**Culture supernatant proteins of human kidney PDGFRβ+ mesenchymal cells after 48 h TGF-β1 versus untreated**

Human kidney PDGFRβ+ mesenchymal cells, which give rise to matrix-producing myofibroblasts in kidney fibrosis, were kept in serum-free medium with ascorbate and crowding agents, with or without 10 ng/ml TGF-β1. After 48 h the proteins released into the medium were precipitated and compared between treated and untreated cultures.

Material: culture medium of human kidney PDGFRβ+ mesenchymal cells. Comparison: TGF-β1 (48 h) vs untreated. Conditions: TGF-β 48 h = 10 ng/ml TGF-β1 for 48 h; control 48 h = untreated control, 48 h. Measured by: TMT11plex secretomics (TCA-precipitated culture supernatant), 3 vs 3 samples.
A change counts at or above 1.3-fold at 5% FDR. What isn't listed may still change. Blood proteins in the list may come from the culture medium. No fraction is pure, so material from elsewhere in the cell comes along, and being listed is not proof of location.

Of 2648 proteins compared, 102 were higher and 67 lower in “TGF-β 48 h” than in “control 48 h”.

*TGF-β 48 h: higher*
SFRP2 (Secreted frizzled-related protein 2): 6.4-fold; TGFBI (Transforming growth factor-beta-induced protein ig-h3): 4.5-fold; POSTN (Periostin): 3.5-fold; IGFBP3 (Insulin-like growth factor-binding protein 3): 3.3-fold; GDF6 (Growth/differentiation factor 6): 3.2-fold; SERPINE1 (Plasminogen activator inhibitor 1): 3.2-fold; OLFML2B (Olfactomedin-like protein 2B): 2.8-fold; LTBP2 (Latent-transforming growth factor beta-binding protein 2): 2.8-fold; IL11 (Interleukin-11): 2.8-fold; COL16A1 (Collagen alpha-1(XVI) chain): 2.7-fold; BGN (Biglycan): 2.5-fold; COL4A1 (Collagen alpha-1(IV) chain): 2.5-fold; GALNT16 (Polypeptide N-acetylgalactosaminyltransferase 16): 2.4-fold; TNC (Tenascin): 2.3-fold.
ACYP1 (Acylphosphatase-1): 2.3-fold; MMP14 (Matrix metalloproteinase-14): 2.3-fold; MMP2 (72 kDa type IV collagenase): 2.2-fold; RBM22 (Pre-mRNA-splicing factor RBM22): 2.2-fold; COL5A1 (Collagen alpha-1(V) chain): 2.1-fold; MMP11 (Stromelysin-3): 2.1-fold; ARID1A (AT-rich interactive domain-containing protein 1A): 2.1-fold; FBN1 (Fibrillin-1): 2.1-fold; HTRA1 (Serine protease HTRA1): 2-fold; GNE (Bifunctional UDP-N-acetylglucosamine 2-epimerase/N-acetylmannosamine kinase): 2-fold; HAPLN3 (Hyaluronan and proteoglycan link protein 3): 2-fold; PLXDC2 (Plexin domain-containing protein 2): 1.9-fold; SPARC (SPARC): 1.9-fold; GREM1 (Gremlin-1): 1.9-fold.
EML3 (Echinoderm microtubule-associated protein-like 3): 1.9-fold; C1QTNF5 (Complement C1q tumor necrosis factor-related protein 5): 1.9-fold; IGFBP7 (Insulin-like growth factor-binding protein 7): 1.9-fold; NRP2 (Neuropilin-2): 1.9-fold; ADGRG1 (Adhesion G-protein coupled receptor G1): 1.9-fold; LIF (Leukemia inhibitory factor): 1.9-fold; INHBA (Inhibin beta A chain): 1.8-fold; SLC34A3 (Sodium-dependent phosphate transport protein 2C): 1.8-fold; ADAMTS7 (A disintegrin and metalloproteinase with thrombospondin motifs 7): 1.8-fold; SEMA3C (Semaphorin-3C): 1.8-fold; SERPINE2 (Glia-derived nexin): 1.7-fold; SMOC1 (SPARC-related modular calcium-binding protein 1): 1.7-fold; MATN3 (Matrilin-3): 1.7-fold; LMCD1 (LIM and cysteine-rich domains protein 1): 1.7-fold.
ADAM12 (Disintegrin and metalloproteinase domain-containing protein 12): 1.7-fold; AMIGO2 (Amphoterin-induced protein 2): 1.7-fold; COL7A1 (Collagen alpha-1(VII) chain): 1.6-fold; CALU (Calumenin): 1.6-fold; S100A11 (Protein S100-A11): 1.6-fold; MRC2 (C-type mannose receptor 2): 1.6-fold; TXNDC17 (Thioredoxin domain-containing protein 17): 1.6-fold; MARCKS (Myristoylated alanine-rich C-kinase substrate): 1.6-fold; TP53I3 (Quinone oxidoreductase PIG3): 1.6-fold; PTK7 (Inactive tyrosine-protein kinase 7): 1.6-fold; COL4A2 (Collagen alpha-2(IV) chain): 1.6-fold; ADAM19 (Disintegrin and metalloproteinase domain-containing protein 19): 1.6-fold; SEMA7A (Semaphorin-7A): 1.5-fold; PHACTR4 (Phosphatase and actin regulator 4): 1.5-fold.
HMCN1 (Hemicentin-1): 1.5-fold; UCHL5 (Ubiquitin carboxyl-terminal hydrolase isozyme L5): 1.5-fold; B2M (Beta-2-microglobulin): 1.5-fold; BMP1 (Bone morphogenetic protein 1): 1.5-fold; TLL1 (Tolloid-like protein 1): 1.5-fold; ZW10 (Centromere/kinetochore protein zw10 homolog): 1.5-fold; MARCKSL1 (MARCKS-related protein): 1.5-fold; FSTL3 (Follistatin-related protein 3): 1.5-fold; COL11A1 (Collagen alpha-1(XI) chain): 1.5-fold; PTPRK (Receptor-type tyrosine-protein phosphatase kappa): 1.5-fold; GALNT2 (Polypeptide N-acetylgalactosaminyltransferase 2): 1.5-fold; ANKFY1 (Rabankyrin-5): 1.4-fold; LFNG (Beta-1,3-N-acetylglucosaminyltransferase lunatic fringe): 1.4-fold; DCBLD1 (Discoidin, CUB and LCCL domain-containing protein 1): 1.4-fold.
CCN2 (CCN family member 2): 1.4-fold; MAMDC2 (MAM domain-containing protein 2): 1.4-fold; PHLDB1 (Pleckstrin homology-like domain family B member 1): 1.4-fold; CTHRC1 (Collagen triple helix repeat-containing protein 1): 1.4-fold; DIS3 (Exosome complex exonuclease RRP44): 1.4-fold; IDS (Iduronate 2-sulfatase): 1.4-fold; LTBP3 (Latent-transforming growth factor beta-binding protein 3): 1.4-fold; PLCB3 (1-phosphatidylinositol 4,5-bisphosphate phosphodiesterase beta-3): 1.4-fold; DNAJB9 (DnaJ homolog subfamily B member 9): 1.4-fold; CACHD1 (VWFA and cache domain-containing protein 1): 1.4-fold; CSPG4 (Chondroitin sulfate proteoglycan 4): 1.4-fold; PXDN (Peroxidasin homolog): 1.4-fold; PNP (Purine nucleoside phosphorylase): 1.4-fold; APEX1 (DNA repair nuclease/redox regulator APEX1): 1.4-fold.
EPHB4 (Ephrin type-B receptor 4): 1.4-fold; SSC5D (Soluble scavenger receptor cysteine-rich domain-containing protein SSC5D): 1.4-fold; GAS6 (Growth arrest-specific protein 6): 1.4-fold; NTM (Neurotrimin): 1.4-fold; THBS1 (Thrombospondin-1): 1.4-fold; TOR1A (Torsin-1A): 1.4-fold; SLC39A10 (Zinc transporter ZIP10): 1.4-fold; CASK (Peripheral plasma membrane protein CASK): 1.4-fold; LTBP4 (Latent-transforming growth factor beta-binding protein 4): 1.4-fold; GALNT10 (Polypeptide N-acetylgalactosaminyltransferase 10): 1.4-fold; SPOCK1 (Testican-1): 1.3-fold; COL6A2 (Collagen alpha-2(VI) chain): 1.3-fold; TPI1 (Triosephosphate isomerase): 1.3-fold; NUCB1 (Nucleobindin-1): 1.3-fold.
ATRN (Attractin): 1.3-fold; LDHA (L-lactate dehydrogenase A chain): 1.3-fold; ERAP1 (Endoplasmic reticulum aminopeptidase 1): 1.3-fold; CLSTN2 (Calsyntenin-2): 1.3-fold.

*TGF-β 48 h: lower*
LRRN4 (Leucine-rich repeat neuronal protein 4): 3.1-fold; CPA4 (Carboxypeptidase A4): 2.8-fold; GDF5 (Growth/differentiation factor 5): 2.6-fold; PTX3 (Pentraxin-related protein PTX3): 2.2-fold; CLU (Clusterin): 2-fold; C4A (Complement C4-A): 2-fold; INHBB (Inhibin beta B chain): 1.9-fold; IGFBP6 (Insulin-like growth factor-binding protein 6): 1.9-fold; COL1A2 (Collagen alpha-2(I) chain): 1.9-fold; PTMS (Parathymosin): 1.7-fold; CFB (Complement factor B): 1.7-fold; PTGDS (Prostaglandin-H2 D-isomerase): 1.7-fold; C1QBP (Complement component 1 Q subcomponent-binding protein, mitochondrial): 1.7-fold; TCN2 (Transcobalamin-2): 1.7-fold; OAF (Out at first protein homolog): 1.7-fold.
C1RL (Complement C1r subcomponent-like protein): 1.6-fold; IGFBP4 (Insulin-like growth factor-binding protein 4): 1.6-fold; CALR (Calreticulin): 1.6-fold; DKK1 (Dickkopf-related protein 1): 1.6-fold; CA11 (Carbonic anhydrase-related protein 11): 1.6-fold; CCBE1 (Collagen and calcium-binding EGF domain-containing protein 1): 1.6-fold; HSPG2 (Basement membrane-specific heparan sulfate proteoglycan core protein): 1.5-fold; SRGN (Serglycin): 1.5-fold; PCMT1 (Protein-L-isoaspartate(D-aspartate) O-methyltransferase): 1.5-fold; PDIA4 (Protein disulfide-isomerase A4): 1.5-fold; C1R (Complement C1r subcomponent): 1.5-fold; SEMA3A (Semaphorin-3A): 1.5-fold; SDC4 (Syndecan-4): 1.5-fold; DDX10 (Probable ATP-dependent RNA helicase DDX10): 1.5-fold; C1S (Complement C1s subcomponent): 1.5-fold.
B4GAT1 (Beta-1,4-glucuronyltransferase 1): 1.5-fold; CPE (Carboxypeptidase E): 1.5-fold; FBLN7 (Fibulin-7): 1.5-fold; TINAGL1 (Tubulointerstitial nephritis antigen-like): 1.5-fold; COL12A1 (Collagen alpha-1(XII) chain): 1.4-fold; BDNF (Neurotrophic factor BDNF precursor form): 1.4-fold; ANP32A (Acidic leucine-rich nuclear phosphoprotein 32 family member A): 1.4-fold; QSOX1 (Sulfhydryl oxidase 1): 1.4-fold; LGALS1 (Galectin-1): 1.4-fold; NTNG1 (Netrin-G1): 1.4-fold; COCH (Cochlin): 1.4-fold; COL22A1 (Collagen alpha-1(XXII) chain): 1.4-fold; PSMA7 (Proteasome subunit alpha type-7): 1.4-fold; PSMB10 (Proteasome subunit beta type-10): 1.4-fold; TFPI (Tissue factor pathway inhibitor): 1.4-fold.
STC2 (Stanniocalcin-2): 1.4-fold; CCL2 (C-C motif chemokine 2): 1.4-fold; GCNT1 (Beta-1,3-galactosyl-O-glycosyl-glycoprotein beta-1,6-N-acetylglucosaminyltransferase): 1.4-fold; PDIA6 (Protein disulfide-isomerase A6): 1.4-fold; TMSB10 (Thymosin beta-10): 1.4-fold; PAM (Peptidyl-glycine alpha-amidating monooxygenase): 1.3-fold; HSP90B1 (Endoplasmin): 1.3-fold; PSMA6 (Proteasome subunit alpha type-6): 1.3-fold; LIPA (Lysosomal acid lipase/cholesteryl ester hydrolase): 1.3-fold; EEF1A1 (Elongation factor 1-alpha 1): 1.3-fold; ADAMTS3 (A disintegrin and metalloproteinase with thrombospondin motifs 3): 1.3-fold; PSMA2 (Proteasome subunit alpha type-2): 1.3-fold; CORO1C (Coronin-1C): 1.3-fold; CHI3L1 (Chitinase-3-like protein 1): 1.3-fold; ANP32B (Acidic leucine-rich nuclear phosphoprotein 32 family member B): 1.3-fold.
PROS1 (Vitamin K-dependent protein S): 1.3-fold; CAVIN2 (Caveolae-associated protein 2): 1.3-fold; SLC3A2 (Amino acid transporter heavy chain SLC3A2): 1.3-fold; RPL37A (Large ribosomal subunit protein eL43): 1.3-fold; RPL23 (Large ribosomal subunit protein uL14): 1.3-fold; DEK (Protein DEK): 1.3-fold; LGALS3BP (Galectin-3-binding protein): 1.3-fold.

Matrix components and matrix-remodelling enzymes rise together: COL4A1, COL5A1, COL16A1, fibrillin-1, tenascin-C, biglycan, periostin, MMP2, MMP14 and HTRA1. Complement factors (C4A, CFB, C1R, C1RL), IGFBP6 and PTX3 fall. Only proteins that stay soluble in the medium are captured, so fibrillar collagens that are deposited into the matrix, such as collagen I, may be under-represented and need not track their synthesis.